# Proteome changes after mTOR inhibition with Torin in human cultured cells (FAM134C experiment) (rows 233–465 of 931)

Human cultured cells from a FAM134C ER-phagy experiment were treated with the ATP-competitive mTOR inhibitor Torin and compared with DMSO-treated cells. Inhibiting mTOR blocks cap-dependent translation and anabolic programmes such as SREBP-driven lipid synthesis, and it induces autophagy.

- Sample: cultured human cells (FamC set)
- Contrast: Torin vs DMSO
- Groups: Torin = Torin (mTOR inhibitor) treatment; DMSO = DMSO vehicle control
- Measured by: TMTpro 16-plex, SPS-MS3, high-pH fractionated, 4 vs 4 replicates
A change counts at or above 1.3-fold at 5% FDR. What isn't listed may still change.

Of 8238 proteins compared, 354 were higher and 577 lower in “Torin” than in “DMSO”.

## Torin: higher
- Formin-like protein 1 (FMNL1) [O95466] | 1.4×, 4/4 agree
- Zinc finger protein 7 (ZNF7) [P17097] | 1.4×, 4/4 agree
- LLGL scribble cell polarity complex component 2 (LLGL2) [Q6P1M3] | 1.4×, 4/4 agree
- Transcription elongation factor A protein 2 (TCEA2) [Q15560] | 1.4×, 4/4 agree
- GA-binding protein subunit beta-1 (GABPB1) [Q06547] | 1.4×, 4/4 agree
- Nicotinamide N-methyltransferase (NNMT) [P40261] | 1.4×, 4/4 agree
- N6-Methyl-AMP deaminase (MAPDA) [Q6DHV7] | 1.4×, 4/4 agree
- Protein phosphatase PTC7 homolog (PPTC7) [Q8NI37] | 1.4×, 4/4 agree
- Paraneoplastic antigen Ma2 (PNMA2) [Q9UL42] | 1.4×, 4/4 agree
- BRO1 domain-containing protein BROX (BROX) [Q5VW32] | 1.4×, 4/4 agree
- 2-oxoadipate dehydrogenase complex component E1 (DHTKD1) [Q96HY7] | 1.4×, 4/4 agree
- Mannose-6-phosphate isomerase (MPI) [P34949] | 1.4×, 4/4 agree
- Thiosulfate:glutathione sulfurtransferase (TSTD1) [Q8NFU3] | 1.4×, 4/4 agree
- Scavenger receptor class F member 1 (SCARF1) [Q14162] | 1.4×, 4/4 agree
- Prostaglandin reductase 2 (PTGR2) [Q8N8N7] | 1.4×, 4/4 agree
- Opioid growth factor receptor-like protein 1 (OGFRL1) [Q5TC84] | 1.4×, 4/4 agree
- WD repeat domain phosphoinositide-interacting protein 2 (WIPI2) [Q9Y4P8] | 1.4×, 4/4 agree
- Apoptosis regulatory protein Siva (SIVA1) [O15304] | 1.4×, 4/4 agree
- UPF0696 protein C11orf68 (C11orf68) [Q9H3H3] | 1.4×, 4/4 agree
- Cdc42 effector protein 3 (CDC42EP3) [Q9UKI2] | 1.4×, 4/4 agree
- Rho GDP-dissociation inhibitor 2 (ARHGDIB) [P52566] | 1.4×, 4/4 agree
- D-dopachrome decarboxylase (DDT) [P30046] | 1.4×, 4/4 agree
- Triokinase/FMN cyclase (TKFC) [Q3LXA3] | 1.4×, 4/4 agree
- Protein FAM210B, mitochondrial (FAM210B) [Q96KR6] | 1.4×, 4/4 agree
- WD and tetratricopeptide repeats protein 1 (WDTC1) [Q8N5D0] | 1.4×, 4/4 agree
- Ataxin-3 (ATXN3) [P54252] | 1.4×, 4/4 agree
- Optineurin (OPTN) [Q96CV9] | 1.4×, 4/4 agree
- TLE family member 5 (TLE5) [Q08117] | 1.4×, 4/4 agree
- Protein phosphatase Slingshot homolog 3 (SSH3) [Q8TE77] | 1.4×, 4/4 agree
- Hepatoma-derived growth factor (HDGF) [P51858] | 1.4×, 4/4 agree
- N-alpha-acetyltransferase 80 (NAA80) [Q93015] | 1.4×, 4/4 agree
- Cilia- and flagella-associated protein 418 (CFAP418) [Q96NL8] | 1.4×, 4/4 agree
- GDP-D-glucose phosphorylase 1 (GDPGP1) [Q6ZNW5] | 1.4×, 4/4 agree
- Biogenesis of lysosome-related organelles complex 1 subunit 1 (BLOC1S1) [P78537] | 1.4×, 4/4 agree
- Omega-amidase NIT2 (NIT2) [Q9NQR4] | 1.4×, 4/4 agree
- Serine/threonine-protein kinase N1 (PKN1) [Q16512] | 1.4×, 4/4 agree
- Inhibitor of growth protein 4 (ING4) [Q9UNL4] | 1.4×, 4/4 agree
- Cardiotrophin-1 (CTF1) [Q16619] | 1.4×, 4/4 agree
- E3 SUMO-protein ligase ZBED1 (ZBED1) [O96006] | 1.4×, 4/4 agree
- Spermatogenesis-associated protein 2-like protein (SPATA2L) [Q8IUW3] | 1.4×, 4/4 agree
- DIS3-like exonuclease 1 (DIS3L) [Q8TF46] | 1.4×, 4/4 agree
- Dehydrogenase/reductase SDR family member 11 (DHRS11) [Q6UWP2] | 1.4×, 4/4 agree
- Zinc finger protein 397 (ZNF397) [Q8NF99] | 1.4×, 4/4 agree
- FGGY carbohydrate kinase domain-containing protein (FGGY) [Q96C11] | 1.4×, 4/4 agree
- Thiamine-triphosphatase (THTPA) [Q9BU02] | 1.4×, 4/4 agree
- Lysophosphatidic acid phosphatase type 6 (ACP6) [Q9NPH0] | 1.4×, 4/4 agree
- Fibronectin (FN1) [P02751] | 1.4×, 4/4 agree
- Mothers against decapentaplegic homolog 3 (SMAD3) [P84022] | 1.4×, 4/4 agree
- Putative protein-lysine deacylase ABHD14B (ABHD14B) [Q96IU4] | 1.4×, 4/4 agree
- Nuclear autoantigen Sp-100 (SP100) [P23497] | 1.4×, 4/4 agree
- Actin-binding LIM protein 2 (ABLIM2) [Q6H8Q1] | 1.4×, 4/4 agree
- Ubiquitin-like protein ISG15 (ISG15) [P05161] | 1.4×, 4/4 agree
- E3 ubiquitin-protein ligase RNF13 (RNF13) [O43567] | 1.4×, 4/4 agree
- Protein Hook homolog 2 (HOOK2) [Q96ED9] | 1.4×, 4/4 agree
- O-phosphoseryl-tRNA(Sec) selenium transferase (SEPSECS) [Q9HD40] | 1.4×, 4/4 agree
- Selenoprotein H (SELENOH) [Q8IZQ5] | 1.4×, 4/4 agree
- Interferon-induced protein with tetratricopeptide repeats 3 (IFIT3) [O14879] | 1.4×, 4/4 agree
- Dual specificity protein phosphatase 16 (DUSP16) [Q9BY84] | 1.4×, 4/4 agree
- (3R)-3-hydroxyacyl-CoA dehydrogenase (HSD17B8) [Q92506] | 1.4×, 4/4 agree
- Probable ATP-dependent RNA helicase DDX59 (DDX59) [Q5T1V6] | 1.4×, 4/4 agree
- Muscleblind-like protein 3 (MBNL3) [Q9NUK0] | 1.4×, 4/4 agree
- PSME3-interacting protein (PSME3IP1) [Q9GZU8] | 1.4×, 4/4 agree
- CXXC motif containing zinc binding protein (CZIB) [Q9NWV4] | 1.4×, 4/4 agree
- snRNA-activating protein complex subunit 1 (SNAPC1) [Q16533] | 1.4×, 4/4 agree
- Acyl-coenzyme A thioesterase 11 (ACOT11) [Q8WXI4] | 1.4×, 4/4 agree
- Pyridoxine-5'-phosphate oxidase (PNPO) [Q9NVS9] | 1.4×, 4/4 agree
- CUE domain-containing protein 2 (CUEDC2) [Q9H467] | 1.4×, 4/4 agree
- ADP-ribose glycohydrolase MACROD1 (MACROD1) [Q9BQ69] | 1.4×, 4/4 agree
- Zinc finger protein 628 (ZNF628) [Q5EBL2] | 1.4×, 4/4 agree
- Isochorismatase domain-containing protein 2 (ISOC2) [Q96AB3] | 1.4×, 4/4 agree
- Plexin-A2 (PLXNA2) [O75051] | 1.4×, 4/4 agree
- Chromobox protein homolog 6 (CBX6) [O95503] | 1.4×, 4/4 agree
- Chromatin remodeling regulator CECR2 (CECR2) [Q9BXF3] | 1.4×, 4/4 agree
- Four and a half LIM domains protein 1 (FHL1) [Q13642] | 1.4×, 4/4 agree
- Glycylpeptide N-tetradecanoyltransferase 2 (NMT2) [O60551] | 1.4×, 4/4 agree
- CYFIP-related Rac1 interactor A (CYRIA) [Q9H0Q0] | 1.4×, 4/4 agree
- Pre-B-cell leukemia transcription factor-interacting protein 1 (PBXIP1) [Q96AQ6] | 1.4×, 4/4 agree
- DNA dC->dU-editing enzyme APOBEC-3B (APOBEC3B) [Q9UH17] | 1.4×, 4/4 agree
- Macrophage migration inhibitory factor (MIF) [P14174] | 1.4×, 4/4 agree
- Nuclear receptor coactivator 2 (NCOA2) [Q15596] | 1.4×, 4/4 agree
- Cysteine-rich motor neuron 1 protein (CRIM1) [Q9NZV1] | 1.4×, 4/4 agree
- Sorcin (SRI) [P30626] | 1.4×, 4/4 agree
- START domain-containing protein 10 (STARD10) [Q9Y365] | 1.4×, 4/4 agree
- UDP-glucose 4-epimerase (GALE) [Q14376] | 1.4×, 4/4 agree
- Dematin (DMTN) [Q08495] | 1.4×, 4/4 agree
- Mitochondrial fission 1 protein (FIS1) [Q9Y3D6] | 1.4×, 4/4 agree
- Histone chaperone ASF1B (ASF1B) [Q9NVP2] | 1.4×, 4/4 agree
- F-box/LRR-repeat protein 4 (FBXL4) [Q9UKA2] | 1.4×, 4/4 agree
- RAC-gamma serine/threonine-protein kinase (AKT3) [Q9Y243] | 1.4×, 4/4 agree
- Deoxycytidine kinase (DCK) [P27707] | 1.4×, 4/4 agree
- Basal cell adhesion molecule (BCAM) [P50895] | 1.4×, 4/4 agree
- Citramalyl-CoA lyase, mitochondrial (CLYBL) [Q8N0X4] | 1.4×, 4/4 agree
- Phosphopantothenoylcysteine decarboxylase (PPCDC) [Q96CD2] | 1.4×, 4/4 agree
- Hydroxymethylglutaryl-CoA lyase, mitochondrial (HMGCL) [P35914] | 1.4×, 4/4 agree
- Deaminated glutathione amidase (NIT1) [Q86X76] | 1.4×, 4/4 agree
- RAC-alpha serine/threonine-protein kinase (AKT1) [P31749] | 1.4×, 4/4 agree
- Uveal autoantigen with coiled-coil domains and ankyrin repeats (UACA) [Q9BZF9] | 1.4×, 4/4 agree
- Peroxiredoxin-2 (PRDX2) [P32119] | 1.4×, 4/4 agree
- Kinesin light chain 4 (KLC4) [Q9NSK0] | 1.4×, 4/4 agree
- Biogenesis of lysosome-related organelles complex 1 subunit 5 (BLOC1S5) [Q8TDH9] | 1.4×, 4/4 agree
- BolA-like protein 1 (BOLA1) [Q9Y3E2] | 1.4×, 4/4 agree
- WD repeat domain phosphoinositide-interacting protein 4 (WDR45) [Q9Y484] | 1.4×, 4/4 agree
- Probable ATP-dependent RNA helicase DDX60 (DDX60) [Q8IY21] | 1.4×, 4/4 agree
- Decapping and exoribonuclease protein (DXO) [O77932] | 1.4×, 4/4 agree
- Integrin alpha-2 (ITGA2) [P17301] | 1.4×, 4/4 agree
- BBSome complex member BBS2 (BBS2) [Q9BXC9] | 1.4×, 4/4 agree
- Dehydrogenase/reductase SDR family member 6 (BDH2) [Q9BUT1] | 1.4×, 4/4 agree
- Zinc finger protein 526 (ZNF526) [Q8TF50] | 1.4×, 4/4 agree
- Heme-binding protein 2 (HEBP2) [Q9Y5Z4] | 1.4×, 4/4 agree
- Epimerase family protein SDR39U1 (SDR39U1) [Q9NRG7] | 1.4×, 4/4 agree
- Insulin receptor substrate 1 (IRS1) [P35568] | 1.4×, 4/4 agree
- Beta-alanine-activating enzyme (AASDH) [Q4L235] | 1.4×, 4/4 agree
- Zinc finger protein 76 (ZNF76) [P36508] | 1.4×, 4/4 agree
- POTE ankyrin domain family member F (POTEF) [A5A3E0] | 1.4×, 4/4 agree
- Large neutral amino acids transporter small subunit 3 (SLC43A1) [O75387] | 1.4×, 4/4 agree
- SUN domain-containing protein 2 (SUN2) [Q9UH99] | 1.4×, 4/4 agree

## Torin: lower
- ADP-ribosylation factor-like protein 6-interacting protein 1 (ARL6IP1) [Q15041] | 1.6×, 4/4 agree
- Spartin (SPART) [Q8N0X7] | 1.6×, 4/4 agree
- All-trans-retinol 13,14-reductase (RETSAT) [Q6NUM9] | 1.6×, 4/4 agree
- ER membrane protein complex subunit 4 (EMC4) [Q5J8M3] | 1.6×, 4/4 agree
- Endoplasmic reticulum membrane sensor NFE2L1 (NFE2L1) [Q14494] | 1.6×, 4/4 agree
- Immediate early response 3-interacting protein 1 (IER3IP1) [Q9Y5U9] | 1.6×, 4/4 agree
- Acyl-coenzyme A diphosphatase FITM2 (FITM2) [Q8N6M3] | 1.6×, 4/4 agree
- Squalene monooxygenase (SQLE) [Q14534] | 1.6×, 4/4 agree
- Protein LTV1 homolog (LTV1) [Q96GA3] | 1.6×, 4/4 agree
- Lanosterol synthase (LSS) [P48449] | 1.6×, 4/4 agree
- Aspartate beta-hydroxylase domain-containing protein 2 (ASPHD2) [Q6ICH7] | 1.6×, 4/4 agree
- Proline-rich protein 11 (PRR11) [Q96HE9] | 1.6×, 4/4 agree
- Cytochrome c oxidase copper chaperone (COX17) [Q14061] | 1.6×, 4/4 agree
- Folylpolyglutamate synthase, mitochondrial (FPGS) [Q05932] | 1.6×, 4/4 agree
- Selenoprotein S (SELENOS) [Q9BQE4] | 1.6×, 4/4 agree
- Signal recognition particle receptor subunit beta (SRPRB) [Q9Y5M8] | 1.6×, 4/4 agree
- E3 ubiquitin-protein ligase AMFR (AMFR) [Q9UKV5] | 1.6×, 4/4 agree
- Sestrin-2 (SESN2) [P58004] | 1.6×, 4/4 agree
- Ubiquitin carboxyl-terminal hydrolase 33 (USP33) [Q8TEY7] | 1.6×, 4/4 agree
- Transmembrane protein 41A (TMEM41A) [Q96HV5] | 1.6×, 4/4 agree
- Fatty acid desaturase 3 (FADS3) [Q9Y5Q0] | 1.6×, 4/4 agree
- Mannose-P-dolichol utilization defect 1 protein (MPDU1) [O75352] | 1.6×, 4/4 agree
- Kelch domain-containing protein 10 (KLHDC10) [Q6PID8] | 1.6×, 4/4 agree
- DNA repair and recombination protein RAD54B (RAD54B) [Q9Y620] | 1.6×, 4/4 agree
- CAAX prenyl protease 1 homolog (ZMPSTE24) [O75844] | 1.6×, 4/4 agree
- Calcineurin B homologous protein 1 (CHP1) [Q99653] | 1.6×, 4/4 agree
- Cytochrome P450 4F11 (CYP4F11) [Q9HBI6] | 1.6×, 4/4 agree
- Long-chain-fatty-acid--CoA ligase 4 (ACSL4) [O60488] | 1.5×, 4/4 agree
- Nuclear factor of activated T-cells 5 (NFAT5) [O94916] | 1.5×, 4/4 agree
- Uncharacterized protein C8orf88 (C8orf88) [P0DMB2] | 1.5×, 4/4 agree
- Epoxide hydrolase 1 (EPHX1) [P07099] | 1.5×, 4/4 agree
- Extended synaptotagmin-1 (ESYT1) [Q9BSJ8] | 1.5×, 4/4 agree
- Macoilin (MACO1) [Q8N5G2] | 1.5×, 4/4 agree
- Protein FAM199X (FAM199X) [Q6PEV8] | 1.5×, 4/4 agree
- Low-density lipoprotein receptor-related protein 12 (LRP12) [Q9Y561] | 1.5×, 4/4 agree
- MORF4 family-associated protein 1 (MRFAP1) [Q9Y605] | 1.5×, 4/4 agree
- Erythroid differentiation-related factor 1 (EDRF1) [Q3B7T1] | 1.5×, 4/4 agree
- Fatty acid CoA ligase Acsl3 (ACSL3) [O95573] | 1.5×, 4/4 agree
- Sec1 family domain-containing protein 2 (SCFD2) [Q8WU76] | 1.5×, 4/4 agree
- Reticulon-3 (RTN3) [O95197] | 1.5×, 4/4 agree
- Claspin (CLSPN) [Q9HAW4] | 1.5×, 4/4 agree
- Vacuole membrane protein 1 (VMP1) [Q96GC9] | 1.5×, 4/4 agree
- Ceramide synthase 2 (CERS2) [Q96G23] | 1.5×, 4/4 agree
- Alpha-2-macroglobulin receptor-associated protein (LRPAP1) [P30533] | 1.5×, 4/4 agree
- ORM1-like protein 1 (ORMDL1) [Q9P0S3] | 1.5×, 4/4 agree
- Protein FAM219A (FAM219A) [Q8IW50] | 1.5×, 4/4 agree
- Transmembrane emp24 domain-containing protein 5 (TMED5) [Q9Y3A6] | 1.5×, 4/4 agree
- Prolyl 4-hydroxylase subunit alpha-2 (P4HA2) [O15460] | 1.5×, 4/4 agree
- Cell division cycle-associated protein 2 (CDCA2) [Q69YH5] | 1.5×, 4/4 agree
- B-cell receptor-associated protein 29 (BCAP29) [Q9UHQ4] | 1.5×, 4/4 agree
- Cytochrome b5 (CYB5A) [P00167] | 1.5×, 4/4 agree
- Hypoxia up-regulated protein 1 (HYOU1) [Q9Y4L1] | 1.5×, 4/4 agree
- Membrane-associated progesterone receptor component 1 (PGRMC1) [O00264] | 1.5×, 4/4 agree
- Endonuclease domain-containing 1 protein (ENDOD1) [O94919] | 1.5×, 4/4 agree
- SEC14-like protein 1 (SEC14L1) [Q92503] | 1.5×, 4/4 agree
- UDP-glucose:glycoprotein glucosyltransferase 2 (UGGT2) [Q9NYU1] | 1.5×, 4/4 agree
- Thioredoxin domain-containing protein 5 (TXNDC5) [Q8NBS9] | 1.5×, 4/4 agree
- Leucine-rich repeat protein 1 (LRR1) [Q96L50] | 1.5×, 4/4 agree
- Mitotic checkpoint serine/threonine-protein kinase BUB1 (BUB1) [O43683] | 1.5×, 4/4 agree
- Very long chain fatty acid elongase 5 (ELOVL5) [Q9NYP7] | 1.5×, 4/4 agree
- ER membrane protein complex subunit 3 (EMC3) [Q9P0I2] | 1.5×, 4/4 agree
- Endoplasmic reticulum membrane protein complex subunit 7 (EMC7) [Q9NPA0] | 1.5×, 4/4 agree
- SLAM family member 7 (SLAMF7) [Q9NQ25] | 1.5×, 4/4 agree
- Apolipoprotein L2 (APOL2) [Q9BQE5] | 1.5×, 4/4 agree
- Zinc finger CCHC domain-containing protein 2 (ZCCHC2) [Q9C0B9] | 1.5×, 4/4 agree
- Neutral cholesterol ester hydrolase 1 (NCEH1) [Q6PIU2] | 1.5×, 4/4 agree
- 2-hydroxyacyl-CoA lyase 2 (ILVBL) [A1L0T0] | 1.5×, 4/4 agree
- RAD50-interacting protein 1 (RINT1) [Q6NUQ1] | 1.5×, 4/4 agree
- Ras association domain-containing protein 1 (RASSF1) [Q9NS23] | 1.5×, 4/4 agree
- Transmembrane protein 242 (TMEM242) [Q9NWH2] | 1.5×, 4/4 agree
- Syntaxin-18 (STX18) [Q9P2W9] | 1.5×, 4/4 agree
- Cyclin-D1-binding protein 1 (CCNDBP1) [O95273] | 1.5×, 4/4 agree
- Protein disulfide-isomerase TMX3 (TMX3) [Q96JJ7] | 1.5×, 4/4 agree
- G2 and S phase-expressed protein 1 (GTSE1) [Q9NYZ3] | 1.5×, 4/4 agree
- Protein canopy homolog 4 (CNPY4) [Q8N129] | 1.5×, 4/4 agree
- Torsin-2A (TOR2A) [Q5JU69] | 1.5×, 4/4 agree
- ER membrane protein complex subunit 2 (EMC2) [Q15006] | 1.5×, 4/4 agree
- Vesicle transport protein SEC20 (BNIP1) [Q12981] | 1.5×, 4/4 agree
- Reticulon-4 (RTN4) [Q9NQC3] | 1.5×, 4/4 agree
- Testis-expressed protein 2 (TEX2) [Q8IWB9] | 1.5×, 4/4 agree
- E3 ubiquitin-protein ligase MARCHF7 (MARCHF7) [Q9H992] | 1.5×, 4/4 agree
- ER membrane protein complex subunit 1 (EMC1) [Q8N766] | 1.5×, 4/4 agree
- SUN domain-containing ossification factor (SUCO) [Q9UBS9] | 1.5×, 4/4 agree
- Sphingosine-1-phosphate phosphatase 1 (SGPP1) [Q9BX95] | 1.5×, 4/4 agree
- Uncharacterized protein FAM241A (FAM241A) [Q8N8J7] | 1.5×, 4/4 agree
- Calcium-binding and coiled-coil domain-containing protein 2 (CALCOCO2) [Q13137] | 1.5×, 4/4 agree
- Thioredoxin reductase-like selenoprotein T (SELENOT) [P62341] | 1.5×, 4/4 agree
- Protein SHQ1 homolog (SHQ1) [Q6PI26] | 1.5×, 4/4 agree
- Neutral amino acid transporter B(0) (SLC1A5) [Q15758] | 1.5×, 4/4 agree
- Sarcoplasmic/endoplasmic reticulum calcium ATPase 2 (ATP2A2) [P16615] | 1.5×, 4/4 agree
- Protein BTG3 (BTG3) [Q14201] | 1.5×, 4/4 agree
- Protein disulfide isomerase CRELD2 (CRELD2) [Q6UXH1] | 1.5×, 4/4 agree
- Threonylcarbamoyladenosine tRNA methylthiotransferase (CDKAL1) [Q5VV42] | 1.5×, 4/4 agree
- GrpE protein homolog 2, mitochondrial (GRPEL2) [Q8TAA5] | 1.5×, 4/4 agree
- Shugoshin 2 (SGO2) [Q562F6] | 1.5×, 4/4 agree
- B-cell receptor-associated protein 31 (BCAP31) [P51572] | 1.5×, 4/4 agree
- DnaJ homolog subfamily C member 1 (DNAJC1) [Q96KC8] | 1.5×, 4/4 agree
- Stromal cell-derived factor 2 (SDF2) [Q99470] | 1.5×, 4/4 agree
- Ras-related protein Rab-7L1 (RAB29) [O14966] | 1.5×, 4/4 agree
- Akirin-2 (AKIRIN2) [Q53H80] | 1.5×, 4/4 agree
- 3-keto-steroid reductase/17-beta-hydroxysteroid dehydrogenase 7 (HSD17B7) [P56937] | 1.5×, 4/4 agree
- Ribosomal biogenesis factor (RBIS) [Q8N0T1] | 1.5×, 4/4 agree
- Transmembrane protein 39B (TMEM39B) [Q9GZU3] | 1.5×, 4/4 agree
- Vezatin (VEZT) [Q9HBM0] | 1.5×, 4/4 agree
- Torsin-1B (TOR1B) [O14657] | 1.5×, 4/4 agree
- ATP-binding cassette sub-family F member 2 (ABCF2) [Q9UG63] | 1.5×, 4/4 agree
- Phosphatidylinositol N-acetylglucosaminyltransferase subunit A (PIGA) [P37287] | 1.5×, 4/4 agree
- Non-lysosomal glucosylceramidase (GBA2) [Q9HCG7] | 1.5×, 4/4 agree
- APC membrane recruitment protein 1 (AMER1) [Q5JTC6] | 1.5×, 4/4 agree
- Ubiquitin-conjugating enzyme E2 G2 (UBE2G2) [P60604] | 1.5×, 4/4 agree
- Ras-related protein Rab-43 (RAB43) [Q86YS6] | 1.5×, 4/4 agree
- Jun dimerization protein 2 (JDP2) [Q8WYK2] | 1.5×, 4/4 agree
- Thioredoxin domain-containing protein 15 (TXNDC15) [Q96J42] | 1.5×, 4/4 agree
- La-related protein 4 (LARP4) [Q71RC2] | 1.5×, 4/4 agree
- Phosphatidylinositol-3-phosphatase SAC1 (SACM1L) [Q9NTJ5] | 1.5×, 4/4 agree
- FIGNL1-interacting regulator of recombination and mitosis (FIRRM) [Q9NSG2] | 1.5×, 4/4 agree
- Protein canopy homolog 2 (CNPY2) [Q9Y2B0] | 1.5×, 4/4 agree